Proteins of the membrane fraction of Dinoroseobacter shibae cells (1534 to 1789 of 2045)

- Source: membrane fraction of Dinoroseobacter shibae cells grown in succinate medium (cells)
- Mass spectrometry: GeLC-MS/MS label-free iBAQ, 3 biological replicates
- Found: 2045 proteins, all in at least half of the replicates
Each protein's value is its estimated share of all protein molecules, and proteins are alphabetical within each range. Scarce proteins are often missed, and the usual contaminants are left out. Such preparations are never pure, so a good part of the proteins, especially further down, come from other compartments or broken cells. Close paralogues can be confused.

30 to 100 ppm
Glycosyltransferase (Dshi_0014); peptide deformylase[Dinoroseobacter shibae DFL-12 DSM 16493] (Dshi_0179); N-acetyltransferase domain-containing protein (Dshi_0350); D-amino-acid dehydrogenase small subunit[Dinoroseobacter shibae DFL-12 DSM 16493] (Dshi_0558); ribosomal RNA small subunit methyltransferase C[Dinoroseobacter shibae DFL-12 DSM 16493] (Dshi_0671); Uncharacterized protein (Dshi_1020); protein of unknown function DUF455[Dinoroseobacter shibae DFL-12 DSM 16493] (Dshi_1177); putative bacteriochlorophyll synthase 23 kDa[Dinoroseobacter shibae DFL-12 DSM 16493] (Dshi_2636); Amidohydrolase-related domain-containing protein (Dshi_2917); Class II Histidinyl-tRNA synthetase (HisRS)-like catalytic core domain-containing protein (Dshi_2954); molydopterin biosynthesis protein[Dinoroseobacter shibae DFL-12 DSM 16493] (Dshi_2974); transcriptional regulator[Dinoroseobacter shibae DFL-12 DSM 16493] (Dshi_3206); CRISPR-associated protein (Dshi_3216); putative formate dehydrogenase accessory protein[Dinoroseobacter shibae DFL-12 DSM 16493] (Dshi_3282); NAD(P)H-dependent glycerol-3-phosphate[Dinoroseobacter shibae DFL-12 DSM 16493] (Dshi_3414).
competence protein F[Dinoroseobacter shibae DFL-12 DSM 16493] (Dshi_3500); protein of unknown function DUF448[Dinoroseobacter shibae DFL-12 DSM 16493] (Dshi_3562); polysaccharide biosynthesis protein CapD[Dinoroseobacter shibae DFL-12 DSM 16493] (Dshi_3857).

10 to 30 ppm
Aspartate/glutamate leucyltransferase (bpt); Cytidylate kinase (cmk); Succinyl-diaminopimelate desuccinylase (dapE); AMP nucleosidase (Dshi_0004); ribonuclease R[Dinoroseobacter shibae DFL-12 DSM 16493] (Dshi_0015); lytic murein transglycosylase[Dinoroseobacter shibae DFL-12 DSM 16493] (Dshi_0016); adenine-specific methyltransferase[Dinoroseobacter shibae DFL-12 DSM 16493] (Dshi_0024); NAD-dependent epimerase/dehydratase[Dinoroseobacter shibae DFL-12 DSM 16493] (Dshi_0026); alkane 1-monooxygenase[Dinoroseobacter shibae DFL-12 DSM 16493] (Dshi_0027); putative thiol-disulfide oxidoreductase D[Dinoroseobacter shibae DFL-12 DSM 16493] (Dshi_0030); HTH OST-type domain-containing protein (Dshi_0105); transcriptional regulator[Dinoroseobacter shibae DFL-12 DSM 16493] (Dshi_0106); redoxin[Dinoroseobacter shibae DFL-12 DSM 16493] (Dshi_0113); TRAP dicarboxylate transporter- DctP subunit[Dinoroseobacter shibae DFL-12 DSM 16493] (Dshi_0116); lytic murein transglycosylase[Dinoroseobacter shibae DFL-12 DSM 16493] (Dshi_0164); threonine-phosphate decarboxylase[Dinoroseobacter shibae DFL-12 DSM 16493] (Dshi_0166); aminotransferase class I and II[Dinoroseobacter shibae DFL-12 DSM 16493] (Dshi_0178); pyridoxine 5-phosphate synthase[Dinoroseobacter shibae DFL-12 DSM 16493] (Dshi_0196); HPr kinase/phosphorylase[Dinoroseobacter shibae DFL-12 DSM 16493] (Dshi_0210).
transcriptional regulator[Dinoroseobacter shibae DFL-12 DSM 16493] (Dshi_0245); tRNA (guanine-N1)-methyltransferase[Dinoroseobacter shibae DFL-12 DSM 16493] (Dshi_0342); cob(II)yrinic acid a,c-diamide reductase[Dinoroseobacter shibae DFL-12 DSM 16493] (Dshi_0347); protein of unknown function DUF1365[Dinoroseobacter shibae DFL-12 DSM 16493] (Dshi_0368); high-affinity branched-chain amino acid[Dinoroseobacter shibae DFL-12 DSM 16493] (Dshi_0381); domain of unknown function DUF1745[Dinoroseobacter shibae DFL-12 DSM 16493] (Dshi_0466); Tetratricopeptide repeat protein (Dshi_0487); 4Fe-4S ferredoxin iron-sulfur binding domain[Dinoroseobacter shibae DFL-12 DSM 16493] (Dshi_0496); Uncharacterized protein (Dshi_0499); MRP-like protein[Dinoroseobacter shibae DFL-12 DSM 16493] (Dshi_0507); ribose/xylose/arabinose/galactoside ABC-type[Dinoroseobacter shibae DFL-12 DSM 16493] (Dshi_0518); ribose/xylose/arabinose/galactoside ABC-type[Dinoroseobacter shibae DFL-12 DSM 16493] (Dshi_0519); transcriptional regulator[Dinoroseobacter shibae DFL-12 DSM 16493] (Dshi_0522); transcriptional regulator[Dinoroseobacter shibae DFL-12 DSM 16493] (Dshi_0550); protein of unknown function DUF1111[Dinoroseobacter shibae DFL-12 DSM 16493] (Dshi_0564); MotA/TolQ/ExbB proton channel[Dinoroseobacter shibae DFL-12 DSM 16493] (Dshi_0569); glycerol-3-phosphate regulon repressor[Dinoroseobacter shibae DFL-12 DSM 16493] (Dshi_0631); phosphate acetyltransferase[Dinoroseobacter shibae DFL-12 DSM 16493] (Dshi_0633); bifunctional chorismate mutase/prephenate[Dinoroseobacter shibae DFL-12 DSM 16493] (Dshi_0653).
Lipoprotein (Dshi_0673); glycosyl transferase family 14[Dinoroseobacter shibae DFL-12 DSM 16493] (Dshi_0678); regulator of nitric oxide reductase[Dinoroseobacter shibae DFL-12 DSM 16493] (Dshi_0686); acyl CoA:acetate/3-ketoacid CoA transferase,[Dinoroseobacter shibae DFL-12 DSM 16493] (Dshi_0709); transcriptional regulator[Dinoroseobacter shibae DFL-12 DSM 16493] (Dshi_0716); DUF4174 domain-containing protein (Dshi_0724); transcriptional regulator[Dinoroseobacter shibae DFL-12 DSM 16493] (Dshi_0727); potassium efflux system protein[Dinoroseobacter shibae DFL-12 DSM 16493] (Dshi_0789); ornithine carbamoyltransferase[Dinoroseobacter shibae DFL-12 DSM 16493] (Dshi_0796); alpha/beta hydrolase fold protein[Dinoroseobacter shibae DFL-12 DSM 16493] (Dshi_0820); acyl-CoA dehydrogenase domain protein[Dinoroseobacter shibae DFL-12 DSM 16493] (Dshi_0838); DEAD/DEAH box helicase domain protein[Dinoroseobacter shibae DFL-12 DSM 16493] (Dshi_0850); transcriptional regulator[Dinoroseobacter shibae DFL-12 DSM 16493] (Dshi_0863); sulfatase[Dinoroseobacter shibae DFL-12 DSM 16493] (Dshi_0936); transcriptional regulator[Dinoroseobacter shibae DFL-12 DSM 16493] (Dshi_0959); ABC transporter related[Dinoroseobacter shibae DFL-12 DSM 16493] (Dshi_0971); ribonuclease[Dinoroseobacter shibae DFL-12 DSM 16493] (Dshi_0984); 3-oxoadipate enol-lactonase[Dinoroseobacter shibae DFL-12 DSM 16493] (Dshi_1007); TRAP dicarboxylate transporter- DctP subunit[Dinoroseobacter shibae DFL-12 DSM 16493] (Dshi_1035).
TRAP dicarboxylate transporter- DctP subunit[Dinoroseobacter shibae DFL-12 DSM 16493] (Dshi_1043); Uncharacterized protein (Dshi_1061); holliday junction resolvase YqgF[Dinoroseobacter shibae DFL-12 DSM 16493] (Dshi_1064); phosphoribosylformylglycinamidine synthase[Dinoroseobacter shibae DFL-12 DSM 16493] (Dshi_1077); YbaK/prolyl-tRNA synthetase associated region[Dinoroseobacter shibae DFL-12 DSM 16493] (Dshi_1085); peptide methionine sulfoxide reductase[Dinoroseobacter shibae DFL-12 DSM 16493] (Dshi_1099); type II secretion system protein[Dinoroseobacter shibae DFL-12 DSM 16493] (Dshi_1124); processing peptidase[Dinoroseobacter shibae DFL-12 DSM 16493] (Dshi_1147); amidohydrolase[Dinoroseobacter shibae DFL-12 DSM 16493] (Dshi_1161); peptidase M48 Ste24p[Dinoroseobacter shibae DFL-12 DSM 16493] (Dshi_1167); 4-hydroxythreonine-4-phosphate dehydrogenase[Dinoroseobacter shibae DFL-12 DSM 16493] (Dshi_1186); putative integral membrane sensor protein[Dinoroseobacter shibae DFL-12 DSM 16493] (Dshi_1209); glyceraldehyde-3-phosphate dehydrogenase[Dinoroseobacter shibae DFL-12 DSM 16493] (Dshi_1254); heavy metal translocating P-type ATPase[Dinoroseobacter shibae DFL-12 DSM 16493] (Dshi_1259); DNA alkylation repair enzyme[Dinoroseobacter shibae DFL-12 DSM 16493] (Dshi_1291); biotin--acetyl-CoA-carboxylase ligase[Dinoroseobacter shibae DFL-12 DSM 16493] (Dshi_1330); TIGR02281 family clan AA aspartic protease (Dshi_1347); short-chain dehydrogenase/reductase SDR[Dinoroseobacter shibae DFL-12 DSM 16493] (Dshi_1358); phospholipase/lecithinase/hemolysin-like[Dinoroseobacter shibae DFL-12 DSM 16493] (Dshi_1397).
glucose-methanol-choline oxidoreductase[Dinoroseobacter shibae DFL-12 DSM 16493] (Dshi_1428); transcriptional regulator[Dinoroseobacter shibae DFL-12 DSM 16493] (Dshi_1431); Phosphatidate cytidyltransferase (Dshi_1503); putative extracellular solute-binding protein[Dinoroseobacter shibae DFL-12 DSM 16493] (Dshi_1545); putative DSBA oxidoreductase[Dinoroseobacter shibae DFL-12 DSM 16493] (Dshi_1557); lipoyl synthase[Dinoroseobacter shibae DFL-12 DSM 16493] (Dshi_1583); ATPase (Dshi_1592); UDP-3-O-[3-hydroxymyristoyl] glucosamine[Dinoroseobacter shibae DFL-12 DSM 16493] (Dshi_1618); putative 6-phosphofructokinase isozyme 2[Dinoroseobacter shibae DFL-12 DSM 16493] (Dshi_1621); putative hemolysin precursor[Dinoroseobacter shibae DFL-12 DSM 16493] (Dshi_1622); alpha-glucosidase[Dinoroseobacter shibae DFL-12 DSM 16493] (Dshi_1649); HTH-type transcriptional regulator[Dinoroseobacter shibae DFL-12 DSM 16493] (Dshi_1653); glucokinase[Dinoroseobacter shibae DFL-12 DSM 16493] (Dshi_1655); putative Thioesterase/thiol ester[Dinoroseobacter shibae DFL-12 DSM 16493] (Dshi_1681); cobalamin (vitamin B12) biosynthesis CbiD[Dinoroseobacter shibae DFL-12 DSM 16493] (Dshi_1691); Uncharacterized protein (Dshi_1737); CBS domain-containing protein (Dshi_1745); SAM-dependent methyltransferase (Dshi_1771); PIN domain-containing protein (Dshi_1772).
DUF192 domain-containing protein (Dshi_1787); molybdopterin biosynthesis protein[Dinoroseobacter shibae DFL-12 DSM 16493] (Dshi_1802); putative transcriptional regulator[Dinoroseobacter shibae DFL-12 DSM 16493] (Dshi_1819); putative transcriptional regulator[Dinoroseobacter shibae DFL-12 DSM 16493] (Dshi_1835); Nitrile hydratase beta subunit-like N-terminal domain-containing protein (Dshi_1847); Nonspecific acid phosphatase (Dshi_1878); putative ribonuclease D[Dinoroseobacter shibae DFL-12 DSM 16493] (Dshi_1887); Uracil-DNA glycosylase-like domain-containing protein (Dshi_1909); putative ATPase[Dinoroseobacter shibae DFL-12 DSM 16493] (Dshi_1925); primosomal protein N[Dinoroseobacter shibae DFL-12 DSM 16493] (Dshi_1926); putative GSCFA family protein[Dinoroseobacter shibae DFL-12 DSM 16493] (Dshi_1942); ABC transporter ATP-binding protein[Dinoroseobacter shibae DFL-12 DSM 16493] (Dshi_1998); putative ABC transporter inner membrane[Dinoroseobacter shibae DFL-12 DSM 16493] (Dshi_2011); putative allophanate hydrolase subunit 1[Dinoroseobacter shibae DFL-12 DSM 16493] (Dshi_2028); STAS domain-containing protein (Dshi_2050); FAD-linked oxidase[Dinoroseobacter shibae DFL-12 DSM 16493] (Dshi_2076); HTH-type transcriptional regulator[Dinoroseobacter shibae DFL-12 DSM 16493] (Dshi_2079); UvrABC system protein B[Dinoroseobacter shibae DFL-12 DSM 16493] (Dshi_2192); aspartate/glutamate racemase family protein[Dinoroseobacter shibae DFL-12 DSM 16493] (Dshi_2199).
CREG-like beta-barrel domain-containing protein (Dshi_2212); DUF481 domain-containing protein (Dshi_2215); extracellular solute-binding protein[Dinoroseobacter shibae DFL-12 DSM 16493] (Dshi_2222); 6,7-dimethyl-8-ribityllumazine synthase[Dinoroseobacter shibae DFL-12 DSM 16493] (Dshi_2250); riboflavin biosynthesis protein[Dinoroseobacter shibae DFL-12 DSM 16493] (Dshi_2256); Secondary thiamine-phosphate synthase enzyme (Dshi_2258); putative sarcosine oxidase, beta subunit[Dinoroseobacter shibae DFL-12 DSM 16493] (Dshi_2266); transcriptional regulator[Dinoroseobacter shibae DFL-12 DSM 16493] (Dshi_2271); single-stranded-DNA-specific exonuclease[Dinoroseobacter shibae DFL-12 DSM 16493] (Dshi_2275); dimethyl sulfoxide reductase precursor[Dinoroseobacter shibae DFL-12 DSM 16493] (Dshi_2278); periplasmic binding protein[Dinoroseobacter shibae DFL-12 DSM 16493] (Dshi_2281); DUF306 domain-containing protein (Dshi_2291); aminoacyl-tRNA synthetase[Dinoroseobacter shibae DFL-12 DSM 16493] (Dshi_2313); NUDIX hydrolase[Dinoroseobacter shibae DFL-12 DSM 16493] (Dshi_2315); dihydropteroate synthase[Dinoroseobacter shibae DFL-12 DSM 16493] (Dshi_2398); putative glutathione S-transferase[Dinoroseobacter shibae DFL-12 DSM 16493] (Dshi_2407); UDP-3-O-[3-hydroxymyristoyl] N-acetylglucosamine[Dinoroseobacter shibae DFL-12 DSM 16493] (Dshi_2415); cell division protein[Dinoroseobacter shibae DFL-12 DSM 16493] (Dshi_2417); 4-hydroxythreonine-4-phosphate dehydrogenase[Dinoroseobacter shibae DFL-12 DSM 16493] (Dshi_2444).
putative mandelate racemase/muconate lactonizing[Dinoroseobacter shibae DFL-12 DSM 16493] (Dshi_2447); two component transcriptional regulator[Dinoroseobacter shibae DFL-12 DSM 16493] (Dshi_2497); RNA methyltransferase[Dinoroseobacter shibae DFL-12 DSM 16493] (Dshi_2571); mRNA 3-end processing factor (Dshi_2587); putative extracellular solute-binding protein[Dinoroseobacter shibae DFL-12 DSM 16493] (Dshi_2595); peptidase M48[Dinoroseobacter shibae DFL-12 DSM 16493] (Dshi_2623); ABC transporter[Dinoroseobacter shibae DFL-12 DSM 16493] (Dshi_2667); aminomethyltransferase, glycine cleavage system[Dinoroseobacter shibae DFL-12 DSM 16493] (Dshi_2682); universal stress protein[Dinoroseobacter shibae DFL-12 DSM 16493] (Dshi_2686); putative high-affinity branched-chain amino acid[Dinoroseobacter shibae DFL-12 DSM 16493] (Dshi_2698); putative hydrolase / acyltransferase[Dinoroseobacter shibae DFL-12 DSM 16493] (Dshi_2701); aerobic cobaltochelatase subunit cobT[Dinoroseobacter shibae DFL-12 DSM 16493] (Dshi_2719); putative oxidoreductase[Dinoroseobacter shibae DFL-12 DSM 16493] (Dshi_2759); putative inositol-1-monophosphatase[Dinoroseobacter shibae DFL-12 DSM 16493] (Dshi_2774); oxidoreductase[Dinoroseobacter shibae DFL-12 DSM 16493] (Dshi_2802); EamA domain-containing protein (Dshi_2824); AAA+ ATPase domain-containing protein (Dshi_2828); putative virulence factor[Dinoroseobacter shibae DFL-12 DSM 16493] (Dshi_2834); short-chain dehydrogenase/reductase[Dinoroseobacter shibae DFL-12 DSM 16493] (Dshi_2849).
Uncharacterized protein (Dshi_2857); Uncharacterized protein (Dshi_2879); FAD-binding PCMH-type domain-containing protein (Dshi_2895); pucC[Dinoroseobacter shibae DFL-12 DSM 16493] (Dshi_2898); putative cation transport protein[Dinoroseobacter shibae DFL-12 DSM 16493] (Dshi_2942); Extensin-like C-terminal domain-containing protein (Dshi_2944); hypothetical protein[Dinoroseobacter shibae DFL-12 DSM 16493] (Dshi_2951); coenzyme A biosynthesis bifunctional protein[Dinoroseobacter shibae DFL-12 DSM 16493] (Dshi_2976); RNA polymerase sigma 32 factor[Dinoroseobacter shibae DFL-12 DSM 16493] (Dshi_2978); putative molydopterin binding oxidoreductase[Dinoroseobacter shibae DFL-12 DSM 16493] (Dshi_2981); Endonuclease/exonuclease/phosphatase (Dshi_2996); TRAP transporter - DctP subunit[Dinoroseobacter shibae DFL-12 DSM 16493] (Dshi_3003); GntR-family transcriptional regulator[Dinoroseobacter shibae DFL-12 DSM 16493] (Dshi_3048); diaminopimelate decarboxylase[Dinoroseobacter shibae DFL-12 DSM 16493] (Dshi_3059); Lipoprotein (Dshi_3088); molybdopterin-converting factor subunit 2[Dinoroseobacter shibae DFL-12 DSM 16493] (Dshi_3103); Uncharacterized protein (Dshi_3109); DUF58 domain-containing protein (Dshi_3114); VWFA domain-containing protein (Dshi_3117).
putative periplasmic iron-binding protein[Dinoroseobacter shibae DFL-12 DSM 16493] (Dshi_3126); sugar ABC transporter[Dinoroseobacter shibae DFL-12 DSM 16493] (Dshi_3130); nitrous-oxide reductase[Dinoroseobacter shibae DFL-12 DSM 16493] (Dshi_3194); cas1: CRISPR-associated protein Cas1[Dinoroseobacter shibae DFL-12 DSM 16493] (Dshi_3220); MiaB-like tRNA modifying enzyme[Dinoroseobacter shibae DFL-12 DSM 16493] (Dshi_3229); putative proteasome-type protease[Dinoroseobacter shibae DFL-12 DSM 16493] (Dshi_3245); flagellum-specific ATP synthase[Dinoroseobacter shibae DFL-12 DSM 16493] (Dshi_3246); flagellar motor switch protein FliN[Dinoroseobacter shibae DFL-12 DSM 16493] (Dshi_3266); FkbM family methyltransferase (Dshi_3293); patatin-like phospholipase[Dinoroseobacter shibae DFL-12 DSM 16493] (Dshi_3310); Dimethlysulfonioproprionate lyase DddL (Dshi_3313); multi-sensor hybrid histidine kinase[Dinoroseobacter shibae DFL-12 DSM 16493] (Dshi_3346); tRNA 2-selenouridine synthase[Dinoroseobacter shibae DFL-12 DSM 16493] (Dshi_3349); enoyl-CoA hydratase/isomerase[Dinoroseobacter shibae DFL-12 DSM 16493] (Dshi_3370); TRAP transporter - DctM subunit[Dinoroseobacter shibae DFL-12 DSM 16493] (Dshi_3395); protein of unknown function DUF55[Dinoroseobacter shibae DFL-12 DSM 16493] (Dshi_3412); Porin (Dshi_3424); metal dependent phosphohydrolase[Dinoroseobacter shibae DFL-12 DSM 16493] (Dshi_3429); putative branched-chain amino acid[Dinoroseobacter shibae DFL-12 DSM 16493] (Dshi_3469).
protein of unknown function DUF849[Dinoroseobacter shibae DFL-12 DSM 16493] (Dshi_3475); molybdenum import ATP-binding protein modC[Dinoroseobacter shibae DFL-12 DSM 16493] (Dshi_3483); response regulator[Dinoroseobacter shibae DFL-12 DSM 16493] (Dshi_3485); hydroxyneurosporene dehydrogenase[Dinoroseobacter shibae DFL-12 DSM 16493] (Dshi_3512); 1-deoxy-D-xylulose-5-phosphate synthase[Dinoroseobacter shibae DFL-12 DSM 16493] (Dshi_3526); 3-5 exonuclease[Dinoroseobacter shibae DFL-12 DSM 16493] (Dshi_3589); multicopper oxidase[Dinoroseobacter shibae DFL-12 DSM 16493] (Dshi_3596); transcriptional regulator[Dinoroseobacter shibae DFL-12 DSM 16493] (Dshi_3623); type IV secretion system protein VirB5[Dinoroseobacter shibae DFL-12 DSM 16493] (Dshi_3644); type III restriction protein res subunit[Dinoroseobacter shibae DFL-12 DSM 16493] (Dshi_3695); ATPase (Dshi_3747); two component transcriptional regulator, winged[Dinoroseobacter shibae DFL-12 DSM 16493] (Dshi_3772); ABC transporter[Dinoroseobacter shibae DFL-12 DSM 16493] (Dshi_3796); enoyl-CoA hydratase (PaaF) and 3-hydroxyacyl-CoA[Dinoroseobacter shibae DFL-12 DSM 16493] (Dshi_3826); phospholipase D/Transphosphatidylase[Dinoroseobacter shibae DFL-12 DSM 16493] (Dshi_3833); RNA polymerase sigma factor[Dinoroseobacter shibae DFL-12 DSM 16493] (Dshi_3835); Sulfotransferase domain-containing protein (Dshi_3865); Uncharacterized protein (Dshi_3910); cation efflux protein[Dinoroseobacter shibae DFL-12 DSM 16493] (Dshi_3968).
transcriptional regulator[Dinoroseobacter shibae DFL-12 DSM 16493] (Dshi_3970); type IV secretion system protein VirB5[Dinoroseobacter shibae DFL-12 DSM 16493] (Dshi_3979); Uncharacterized protein (Dshi_3993); cytochrome c biogenesis protein CcmI[Dinoroseobacter shibae DFL-12 DSM 16493] (Dshi_4054); dTDP-glucose 4,6-dehydratase[Dinoroseobacter shibae DFL-12 DSM 16493] (Dshi_4115); NAD-dependent epimerase/dehydratase[Dinoroseobacter shibae DFL-12 DSM 16493] (Dshi_4119); glycosyl transferase family 2[Dinoroseobacter shibae DFL-12 DSM 16493] (Dshi_4143); binding-protein-dependent transport systems[Dinoroseobacter shibae DFL-12 DSM 16493] (Dshi_4163); acetamidase/formamidase[Dinoroseobacter shibae DFL-12 DSM 16493] (Dshi_4177); ABC transporter, ATPase subunit[Dinoroseobacter shibae DFL-12 DSM 16493] (Dshi_4186); transcriptional regulator, TetR family[Dinoroseobacter shibae DFL-12 DSM 16493] (Dshi_4199); aminotransferase class IV[Dinoroseobacter shibae DFL-12 DSM 16493] (Dshi_4206); protein of unknown function DUF900 hydrolase[Dinoroseobacter shibae DFL-12 DSM 16493] (Dshi_4207); partitioning protein ParB[Dinoroseobacter shibae DFL-12 DSM 16493] (Dshi_4212); Glycine dehydrogenase (decarboxylating) (gcvP); 2,3-bisphosphoglycerate-independent phosphoglycerate mutase (gpmI); Imidazoleglycerol-phosphate dehydratase (hisB); Imidazole glycerol phosphate synthase subunit HisF (hisF); Integration host factor subunit alpha (ihfA).
Integration host factor subunit beta (ihfB); Catalase-peroxidase (katG); tRNA-2-methylthio-N(6)-dimethylallyladenosine synthase (miaB); Cyclic pyranopterin monophosphate synthase (moaC); UDP-N-acetylmuramoylalanine--D-glutamate ligase (murD); Formamidopyrimidine-DNA glycosylase (mutM); Aspartate carbamoyltransferase catalytic subunit (pyrB); Ribosome maturation factor RimM (rimM); Ribosomal protein uS12 methylthiotransferase RimO (rimO); 5'-nucleotidase SurE (surE).